**phytanoyl-CoA dioxygenase (Phyh), Cricetulus griseus [G3GVQ7]**

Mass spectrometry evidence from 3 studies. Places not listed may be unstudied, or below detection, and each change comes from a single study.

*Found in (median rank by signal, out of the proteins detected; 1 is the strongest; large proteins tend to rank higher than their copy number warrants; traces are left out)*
- CHO-K1GS cells; #2200 of 4700 (1 study)
- CHO-K1 cells; #2500 of 4400 (3 studies, 1200 to 3400)

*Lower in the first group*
- stationary phase (168 h) vs exponential growth phase (96 h) — non-antibody-producing CHO-K1GS cells grown in shake-flask culture — 1.5-fold (n=4)